## Mus musculus Ptcd1, Pentatricopeptide repeat-containing protein 1, mitochondrial

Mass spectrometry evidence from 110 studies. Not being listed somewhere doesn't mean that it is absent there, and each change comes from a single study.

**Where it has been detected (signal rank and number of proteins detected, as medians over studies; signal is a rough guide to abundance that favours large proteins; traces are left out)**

• hepatoma cells  rank 2300 of 8600 (1 study)
• lymph node fibroblastic reticular cells  rank 1300 of 2800 (1 study)
• mini-oocytes  rank 2100 of 6000 (1 study)
• colon epithelial cells  rank 2500 of 7700 (1 study)
• CGR8 cells  rank 2200 of 6000 (1 study)
• B16-F10 cells  rank 2600 of 7400 (1 study)
• Hepa 1-6 cells  rank 2800 of 7800 (1 study)
• retina  rank 2500 of 6100 (3 studies, 1800 to 4500)
• Y1 cells  rank 1900 of 3400 (1 study)
• brown adipose tissue  rank 2800 of 6100 (3 studies, 2700 to 3700)
• activated CD4+ T cells  rank 2400 of 4400 (1 study)
• B cells  rank 3100 of 7500 (1 study)
• soleus muscle  rank 2400 of 4200 (1 study)
• primary neurons  rank 3600 of 9200 (1 study)
• nucleus accumbens  rank 2800 of 5400 (1 study)
• striatum  rank 3700 of 8800 (1 study)
• Neuro-2a cells  rank 3500 of 7200 (2 studies, 3200 to 3800)
• bEnd.3 cells  rank 3100 of 5600 (1 study)
• Hoxb8 progenitor cells  rank 3000 of 4800 (1 study)
• cortical neurons  rank 3600 of 7000 (2 studies, 2600 to 4700)
• kidney  rank 4100 of 9200 (2 studies, 4000 to 4300)
• heart left ventricle  rank 3100 of 5100 (2 studies, 2900 to 3400)
• pluripotent stem cells  rank 3700 of 7000 (1 study)
• naive CD4+ T cells  rank 3000 of 4500 (1 study)
• forearm bone  rank 3700 of 6400 (1 study)
• brain  rank 3700 of 6200 (6 studies, 3100 to 5900)
• somites  rank 4200 of 7800 (1 study)
• ML-1 cells  rank 4000 of 7000 (1 study)
• NIH-3T3 cells  rank 3600 of 5700 (3 studies, 1400 to 3900)
• hepatocytes  rank 4100 of 7100 (2 studies, 4100 to 4200)
• femur  rank 3900 of 6200 (1 study)
• colon epithelium (Mus musculus with Citrobacter rodentium)  rank 3900 of 6300 (1 study)
• anterior presomitic mesoderm  rank 4300 of 7500 (1 study)
• subcutaneous adipose tissue  rank 4600 of 8700 (1 study)
• posterior presomitic mesoderm  rank 4400 of 7800 (1 study)
• E0771 cells  rank 3900 of 6000 (1 study)
• LM3 cells  rank 3900 of 5800 (1 study)
• kidney tubules  rank 4200 of 6600 (1 study)
• hippocampus  rank 4400 of 7300 (1 study)
• embryonic stem cells  rank 4100 of 6400 (9 studies, middle half 3500 to 4300)
• embryonic fibroblasts  rank 4300 of 6900 (8 studies, middle half 4000 to 4900)
• visceral adipose tissue  rank 5000 of 8700 (1 study)
• MH22a cells  rank 4200 of 6300 (1 study)
• pelvis  rank 4200 of 6100 (1 study)
• RAW264.7 cells  rank 4300 of 6200 (1 study)
• activated B cells  rank 4900 of 7800 (2 studies)
• CD4+ T cells  rank 4700 of 7100 (2 studies, 4500 to 4800)
• IMG microglial cells  rank 4900 of 7700 (2 studies)
• liver  rank 5000 of 7900 (6 studies, 2600 to 5400)
• intestinal epithelial cells  rank 4800 of 7300 (1 study)
• CD8+ T cells  rank 4800 of 7200 (4 studies, 3600 to 5300)
• blood progenitor cells  rank 5300 of 8300 (1 study)
• hippocampal neurons  rank 5300 of 8000 (1 study)
• podocytes  rank 5100 of 7400 (1 study)
• cerebral cortex  rank 5500 of 8600 (1 study)
• bone marrow-derived macrophages  rank 5400 of 7800 (1 study)
• spinal cord macrophages  rank 5700 of 8400 (1 study)
• kidney glomerulus  rank 6000 of 8800 (1 study)
• glomeruli  rank 6600 of 9700 (1 study)

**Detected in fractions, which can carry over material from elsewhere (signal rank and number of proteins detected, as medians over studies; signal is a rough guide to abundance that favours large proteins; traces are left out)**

• heart, mitochondria  rank 760 of 3000 (1 study)

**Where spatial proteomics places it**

• mitochondrion  cortical neurons, primary neurons, liver, E14TG2a cells

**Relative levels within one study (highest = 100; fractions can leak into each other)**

• kidney 100, liver 70, brain 53
• fractions of 4T1 cells: blebbisomes 100, motile vesicles 77, large extracellular vesicles 9, 2800 g pellet 7

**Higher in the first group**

• activated vs naive — primary B cells from mouse lymph nodes — 2.5x (n=3)
• LPS and IL-4 (24 h) vs naive — CD19+ B cells sorted from lymph nodes of adult C57BL/6 mice — 1.9x (n=3)
• TLR9 ligand added vs none, in wild-type B cells stimulated with anti-IgM and anti-CD40 — splenic CD23+ B cells from mice, purified and stimulated in vitro — 1.3x (n=4)
• TLR9 ligand added vs none, in Rock1 knockout B cells stimulated with anti-IgM and anti-CD40 — splenic CD23+ B cells from mice, purified and stimulated in vitro — 1.3x (n=4)
• anti-IgM + anti-CD40 (40 h) vs naive — B cells purified from lymph nodes of adult C57BL/6 mice — 1.6x (n=3)
• anti-IgM + anti-CD40 + IL-4 (40 h) vs naive — B cells purified from lymph nodes of adult C57BL/6 mice — 1.6x (n=3)
• anti-IgM + IL-4 (40 h) vs naive — B cells purified from lymph nodes of adult C57BL/6 mice — 1.6x (n=3)
• CD3/CD28 activation for 24 h vs non-stimulated, empty vector — primary CD4+ T cells from mice transduced with an empty vector — 1.6x (n=4)
• CD3/CD28 activation for 48 h vs non-stimulated, empty vector — primary CD4+ T cells from mice transduced with an empty vector — 2.2x (n=4)
• CD3/CD28 stimulation for 48 h vs not stimulated, Foxk1 knockout — CD8+ T cells from wild-type mice — 1.7x (n=4)
• wild-type C. rodentium-attached cells (6 dpi) vs uninfected — EpCAM+ colonic epithelial cells sorted from distal colon of C57BL/6 mice — 1.4x (n=3)
• CRM12 C. rodentium-attached cells (6 dpi) vs uninfected — EpCAM+ colonic epithelial cells sorted from distal colon of C57BL/6 mice — 1.4x (n=3)
• CYLD-deficient vs wild-type, day 4 of reprogramming — mouse embryonic fibroblasts and early iPSC colonies during reprogramming with Yamanaka factors — 1.6x (n=3)
• day 3 vs day 0 of reprogramming, wild-type — mouse embryonic fibroblasts and early iPSC colonies during reprogramming with Yamanaka factors — 1.6x (n=3)
• day 3 vs day 0 of reprogramming, CYLD-deficient — mouse embryonic fibroblasts and early iPSC colonies during reprogramming with Yamanaka factors — 1.6x (n=3)
• 72 h vs 0 h — mouse embryonic stem cell-derived gastruloids — 1.5x (n=3)
• wild-type Citrobacter rodentium infection vs uninfected — intestinal epithelial cells isolated from the colon of mice — 1.3x (n=2)
• liver-specific Lonp1 knockout vs wild type — liver of mice — 3.9x (n=3)
• osmotic stress (sucrose 450 mosm/L, 24 h) vs control medium, both mock transfected — mouse embryonic fibroblast (MEF) cells — 4.1x (n=5)
• osmotic stress (sucrose 450 mosm/L, 24 h) vs control medium, both Bpgm knockdown — mouse embryonic fibroblast (MEF) cells — 3.4x (n=5)
• cold (5 °C) vs thermoneutral (30 °C), 3 weeks — subcutaneous white adipose tissue of male C57BL/6J mice — 2.3x (n=5)

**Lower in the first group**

• rapamycin vs no rapamycin, both with anti-IgM + anti-CD40 + IL-4 — primary B cells from mouse lymph nodes, activated in culture — 3.9x (n=3)
• diet-induced obesity (high-fat diet) vs normal chow control — brown adipose tissue of adult male C57BL/6J mice — 1.5x (n=6)
• 24 h of epiblast-like cell induction vs untreated — mouse embryonic stem cells (E14TG2a) differentiated towards epiblast-like cells — 1.7x (n=4)
• 48 h of epiblast-like cell induction vs untreated — mouse embryonic stem cells (E14TG2a) differentiated towards epiblast-like cells — 1.5x (n=4)
• mTOR inhibitor (48 h) vs untreated — mouse E14 embryonic stem cells — 2.1x (n=3)
• heterozygous Chchd10 mutant knock-in vs wild type — heart tissue of mice — 1.5x (n=4)
• IgE and IL-4 vs untreated — cultured primary mouse mast cells — 1.9x (n=4)
• IgE and IL-33 vs untreated — cultured primary mouse mast cells — 1.8x (n=4)
• IL-4 and IL-33 vs untreated — cultured primary mouse mast cells — 2x (n=4)
• IgE, IL-4 and IL-33 vs untreated — cultured primary mouse mast cells — 2.4x (n=4)
• low arginine vs normal arginine medium, both with GCN2iB — mouse MBEC4 brain microvascular endothelial cells — 2.1x (n=3)
• GCN2iB vs DMSO, in low arginine medium — mouse MBEC4 brain microvascular endothelial cells — 1.5x (n=3)
• Pkp2 conditional knockout vs control — right ventricle of mice — 1.3x (n=5)

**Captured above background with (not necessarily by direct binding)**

• NET RNA probe pull-down vs FLUC RNA probe pull-down — lysates of differentiated mouse Neuro-2a cells — 2.1x (n=4)

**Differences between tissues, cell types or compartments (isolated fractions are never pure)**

• MoVes vs large EVs — extracellular vesicles from mouse 4T1 breast cancer cells — 7x higher (n=3)
• kidney vs brain — Mus musculus — 1.9x higher (n=2)
• liver vs brain — Mus musculus — 1.3x higher (n=2)